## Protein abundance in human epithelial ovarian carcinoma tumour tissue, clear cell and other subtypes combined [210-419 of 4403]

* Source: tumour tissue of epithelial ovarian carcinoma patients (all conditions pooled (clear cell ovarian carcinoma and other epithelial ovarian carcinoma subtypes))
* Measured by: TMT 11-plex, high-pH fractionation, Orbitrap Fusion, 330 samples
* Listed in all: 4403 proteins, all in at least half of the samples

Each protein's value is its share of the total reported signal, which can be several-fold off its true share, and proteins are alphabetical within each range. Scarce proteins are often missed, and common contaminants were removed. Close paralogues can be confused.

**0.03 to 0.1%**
Very long-chain specific acyl-CoA dehydrogenase, mitochondrial (ACADVL) [P49748]; ATP-citrate synthase (ACLY) [P53396]; Aconitate hydratase, mitochondrial (ACO2) [Q99798]; Actin-related protein 3 (ACTR3) [P61158]; Alcohol dehydrogenase class-3 (ADH5) [P11766]; Apoptosis-inducing factor 1, mitochondrial (AIFM1) [O95831]; Aldo-keto reductase family 1 member A1 (AKR1A1) [P14550]; Delta-1-pyrroline-5-carboxylate synthase (ALDH18A1) [P54886]; Aldehyde dehydrogenase, mitochondrial (ALDH2) [P05091]; Alpha-aminoadipic semialdehyde dehydrogenase (ALDH7A1) [P49419]; 4-trimethylaminobutyraldehyde dehydrogenase (ALDH9A1) [P49189]; Annexin A11 (ANXA11) [P50995]; AP-2 complex subunit beta (AP2B1) [P63010]; Adipocyte plasma membrane-associated protein (APMAP) [Q9HDC9]; Apolipoprotein B-100 (APOB) [P04114]; Actin-related protein 2/3 complex subunit 2 (ARPC2) [O15144]; Argininosuccinate synthase (ASS1) [P00966]; Bifunctional purine biosynthesis protein ATIC (ATIC) [P31939]; Sarcoplasmic/endoplasmic reticulum calcium ATPase 2 (ATP2A2) [P16615]; V-type proton ATPase catalytic subunit A (ATP6V1A) [P38606]; Basal cell adhesion molecule (BCAM) [P50895]; B-cell receptor-associated protein 31 (BCAP31) [P51572]; Complement component C9 (C9) [P02748]; Caldesmon (CALD1) [Q05682]; Adenylyl cyclase-associated protein 1 (CAP1) [Q01518].
Calpain-1 catalytic subunit (CAPN1) [P07384]; F-actin-capping protein subunit beta (CAPZB) [P47756]; Carbonyl reductase [NADPH] 1 (CBR1) [P16152]; T-complex protein 1 subunit beta (CCT2) [P78371]; T-complex protein 1 subunit epsilon (CCT5) [P48643]; T-complex protein 1 subunit zeta (CCT6A) [P40227]; T-complex protein 1 subunit eta (CCT7) [Q99832]; Chloride intracellular channel protein 1 (CLIC1) [O00299]; Clusterin (CLU) [P10909]; Collagen alpha-1(III) chain (COL3A1) [P02461]; Collagen alpha-2(IV) chain (COL4A2) [P08572]; Coatomer subunit beta' (COPB2) [P35606]; Coatomer subunit gamma-1 (COPG1) [Q9Y678]; Coronin-1A (CORO1A) [P31146]; Quinone oxidoreductase (CRYZ) [Q08257]; Citrate synthase, mitochondrial (CS) [O75390]; Cysteine and glycine-rich protein 1 (CSRP1) [P21291]; Catenin beta-1 (CTNNB1) [P35222]; Catenin delta-1 (CTNND1) [O60716]; Cathepsin D (CTSD) [P07339]; Src substrate cortactin (CTTN) [Q14247]; NADH-cytochrome b5 reductase 3 (CYB5R3) [P00387]; Aspartate--tRNA ligase, cytoplasmic (DARS1) [P14868]; Decorin (DCN) [P07585]; ATP-dependent RNA helicase DDX1 (DDX1) [Q92499].
Spliceosome RNA helicase DDX39B (DDX39B) [Q13838]; ATP-dependent RNA helicase DDX3X (DDX3X) [O00571]; Probable ATP-dependent RNA helicase DDX5 (DDX5) [P17844]; 2,4-dienoyl-CoA reductase [(3E)-enoyl-CoA-producing], mitochondrial (DECR1) [Q16698]; ATP-dependent RNA helicase DHX15 (DHX15) [O43143]; Dihydrolipoyl dehydrogenase, mitochondrial (DLD) [P09622]; Dihydropyrimidinase-related protein 2 (DPYSL2) [Q16555]; Dihydropyrimidinase-related protein 3 (DPYSL3) [Q14195]; Delta(3,5)-Delta(2,4)-dienoyl-CoA isomerase, mitochondrial (ECH1) [Q13011]; Enoyl-CoA hydratase, mitochondrial (ECHS1) [P30084]; Elongation factor 1-delta (EEF1D) [P29692]; Eukaryotic translation initiation factor 3 subunit A (EIF3A) [Q14152]; Eukaryotic translation initiation factor 4 gamma 1 (EIF4G1) [Q04637]; EMILIN-1 (EMILIN1) [Q9Y6C2]; Epoxide hydrolase 1 (EPHX1) [P07099]; Bifunctional glutamate/proline--tRNA ligase (EPRS1) [P07814]; Coagulation factor XIII A chain (F13A1) [P00488]; Prothrombin (F2) [P00734]; Fumarate hydratase, mitochondrial (FH) [P07954]; Fascin (FSCN1) [Q16658]; Far upstream element-binding protein 1 (FUBP1) [Q96AE4]; Vitamin D-binding protein (GC) [P02774]; Stalled ribosome sensor GCN1 (GCN1) [Q92616]; Rab GDP dissociation inhibitor beta (GDI2) [P50395]; Glutamine--fructose-6-phosphate aminotransferase [isomerizing] 1 (GFPT1) [Q06210].
Guanine nucleotide-binding protein G(I)/G(S)/G(T) subunit beta-1 (GNB1) [P62873]; Aspartate aminotransferase, mitochondrial (GOT2) [P00505]; Glutathione reductase, mitochondrial (GSR) [P00390]; Histone H1.0 (H1-0) [P07305]; Histone H1.3 (H1-3) [P16402]; Histone H2A type 2-C (H2AC20) [Q16777]; Trifunctional enzyme subunit beta, mitochondrial (HADHB) [P55084]; Hepatoma-derived growth factor (HDGF) [P51858]; Vigilin (HDLBP) [Q00341]; High mobility group protein B1 (HMGB1) [P09429]; Heterogeneous nuclear ribonucleoprotein A3 (HNRNPA3) [P51991]; Heterogeneous nuclear ribonucleoprotein D0 (HNRNPD) [Q14103]; Heterogeneous nuclear ribonucleoprotein H (HNRNPH1) [P31943]; Heterogeneous nuclear ribonucleoprotein L (HNRNPL) [P14866]; Heterogeneous nuclear ribonucleoprotein R (HNRNPR) [O43390]; Heterogeneous nuclear ribonucleoprotein U-like protein 2 (HNRNPUL2) [Q1KMD3]; Heat shock 70 kDa protein 4 (HSPA4) [P34932]; 10 kDa heat shock protein, mitochondrial (HSPE1) [P61604]; Hypoxia up-regulated protein 1 (HYOU1) [Q9Y4L1]; Immunoglobulin lambda-like polypeptide 5 (IGLL5) [B9A064]; Interleukin enhancer-binding factor 2 (ILF2) [Q12905]; MICOS complex subunit MIC60 (IMMT) [Q16891]; Integrin beta-1 (ITGB1) [P05556]; Inter-alpha-trypsin inhibitor heavy chain H1 (ITIH1) [P19827]; Inter-alpha-trypsin inhibitor heavy chain H2 (ITIH2) [P19823].
Inter-alpha-trypsin inhibitor heavy chain H4 (ITIH4) [Q14624]; Junction plakoglobin (JUP) [P14923]; Far upstream element-binding protein 2 (KHSRP) [Q92945]; Kininogen-1 (KNG1) [P01042]; Kinectin (KTN1) [Q86UP2]; Laminin subunit beta-2 (LAMB2) [P55268]; Cytosol aminopeptidase (LAP3) [P28838]; LIM and SH3 domain protein 1 (LASP1) [Q14847]; Left-right determination factor 1 (LEFTY1) [O75610]; Galectin-1 (LGALS1) [P09382]; Galectin-3 (LGALS3) [P17931]; Galectin-3-binding protein (LGALS3BP) [Q08380]; Protein ERGIC-53 (LMAN1) [P49257]; Leukotriene A-4 hydrolase (LTA4H) [P09960]; Microtubule-associated protein 4 (MAP4) [P27816]; Matrin-3 (MATR3) [P43243]; Malate dehydrogenase, cytoplasmic (MDH1) [P40925]; C-1-tetrahydrofolate synthase, cytoplasmic (MTHFD1) [P11586]; Mucin-5B (MUC5B) [Q9HC84]; Myosin-11 (MYH11) [P35749]; Myosin-14 (MYH14) [Q7Z406]; Myosin light polypeptide 6 (MYL6) [P60660]; Proliferation-associated protein 2G4 (PA2G4) [Q9UQ80]; Parkinson disease protein 7 (PARK7) [Q99497]; Poly [ADP-ribose] polymerase 1 (PARP1) [P09874].
Poly(rC)-binding protein 1 (PCBP1) [Q15365]; Poly(rC)-binding protein 2 (PCBP2) [Q15366]; Phosphatidylethanolamine-binding protein 1 (PEBP1) [P30086]; ATP-dependent 6-phosphofructokinase, liver type (PFKL) [P17858]; ATP-dependent 6-phosphofructokinase, platelet type (PFKP) [Q01813]; Phosphoglycerate mutase 1 (PGAM1) [P18669]; Phosphoglucomutase-1 (PGM1) [P36871]; Polymeric immunoglobulin receptor (PIGR) [P01833]; Plastin-3 (PLS3) [P13797]; NADPH--cytochrome P450 reductase (POR) [P16435]; Periostin (POSTN) [Q15063]; Periplakin (PPL) [O60437]; Serine/threonine-protein phosphatase 2A 65 kDa regulatory subunit A alpha isoform (PPP2R1A) [P30153]; Peroxiredoxin-5, mitochondrial (PRDX5) [P30044]; Peroxiredoxin-6 (PRDX6) [P30041]; Glucosidase 2 subunit beta (PRKCSH) [P14314]; Pre-mRNA-processing-splicing factor 8 (PRPF8) [Q6P2Q9]; Phosphoserine aminotransferase (PSAT1) [Q9Y617]; 26S proteasome regulatory subunit 7 (PSMC2) [P35998]; Proteasome activator complex subunit 1 (PSME1) [Q06323]; Polypyrimidine tract-binding protein 1 (PTBP1) [P26599]; Glycogen phosphorylase, brain form (PYGB) [P11216]; Glycogen phosphorylase, liver form (PYGL) [P06737]; Ras-related protein Rab-7a (RAB7A) [P51149]; RNA-binding protein Raly (RALY) [Q9UKM9].
GTP-binding nuclear protein Ran (RAN) [P62826]; Arginine--tRNA ligase, cytoplasmic (RARS1) [P54136]; Transforming protein RhoA (RHOA) [P61586]; Ribonuclease inhibitor (RNH1) [P13489]; Large ribosomal subunit protein uL1 (RPL10A) [P62906]; Large ribosomal subunit protein uL5 (RPL11) [P62913]; Large ribosomal subunit protein uL11 (RPL12) [P30050]; Large ribosomal subunit protein eL13 (RPL13) [P26373]; Large ribosomal subunit protein uL13 (RPL13A) [P40429]; Large ribosomal subunit protein eL15 (RPL15) [P61313]; Large ribosomal subunit protein eL18 (RPL18) [Q07020]; Large ribosomal subunit protein eL20 (RPL18A) [Q02543]; Large ribosomal subunit protein eL21 (RPL21) [P46778]; Large ribosomal subunit protein uL14 (RPL23) [P62829]; Large ribosomal subunit protein eL24 (RPL24) [P83731]; Large ribosomal subunit protein eL27 (RPL27) [P61353]; Large ribosomal subunit protein eL28 (RPL28) [P46779]; Large ribosomal subunit protein eL32 (RPL32) [P62910]; Large ribosomal subunit protein eL34 (RPL34) [P49207]; Large ribosomal subunit protein uL29 (RPL35) [P42766]; Large ribosomal subunit protein uL18 (RPL5) [P46777]; Large ribosomal subunit protein eL6 (RPL6) [Q02878]; Large ribosomal subunit protein uL10 (RPLP0) [P05388]; Small ribosomal subunit protein uS15 (RPS13) [P62277]; Small ribosomal subunit protein uS8 (RPS15A) [P62244].
Small ribosomal subunit protein uS9 (RPS16) [P62249]; Small ribosomal subunit protein uS13 (RPS18) [P62269]; Small ribosomal subunit protein eS19 (RPS19) [P39019]; Small ribosomal subunit protein uS12 (RPS23) [P62266]; Small ribosomal subunit protein eS6 (RPS6) [P62753]; Small ribosomal subunit protein eS8 (RPS8) [P62241]; RuvB-like 2 (RUVBL2) [Q9Y230]; Protein S100-A11 (S100A11) [P31949]; Protein S100-A6 (S100A6) [P06703]; Succinate dehydrogenase [ubiquinone] flavoprotein subunit, mitochondrial (SDHA) [P31040]; Septin-9 (SEPTIN9) [Q9UHD8]; SERPINE1 mRNA-binding protein 1 (SERBP1) [Q8NC51]; Leukocyte elastase inhibitor (SERPINB1) [P30740]; Antithrombin-III (SERPINC1) [P01008]; Plasma protease C1 inhibitor (SERPING1) [P05155]; Splicing factor 3B subunit 1 (SF3B1) [O75533]; Serine hydroxymethyltransferase, mitochondrial (SHMT2) [P34897]; Solute carrier family 25 member 3 (SLC25A3) [Q00325]; Staphylococcal nuclease domain-containing protein 1 (SND1) [Q7KZF4]; U5 small nuclear ribonucleoprotein 200 kDa helicase (SNRNP200) [O75643]; Serine/arginine-rich splicing factor 1 (SRSF1) [Q07955]; Stress-induced-phosphoprotein 1 (STIP1) [P31948]; Nesprin-2 (SYNE2) [Q8WXH0]; Transgelin-2 (TAGLN2) [P37802]; T-complex protein 1 subunit alpha (TCP1) [P17987].
Thrombospondin-1 (THBS1) [P07996]; Tenascin (TNC) [P24821]; Tropomyosin alpha-1 chain (TPM1) [P09493]; Heat shock protein 75 kDa, mitochondrial (TRAP1) [Q12931]; UDP-glucose 6-dehydrogenase (UGDH) [O60701]; UTP--glucose-1-phosphate uridylyltransferase (UGP2) [Q16851]; Cytochrome b-c1 complex subunit 2, mitochondrial (UQCRC2) [P22695]; Valine--tRNA ligase (VARS1) [P26640]; Non-selective voltage-gated ion channel VDAC1 (VDAC1) [P21796]; Non-selective voltage-gated ion channel VDAC2 (VDAC2) [P45880].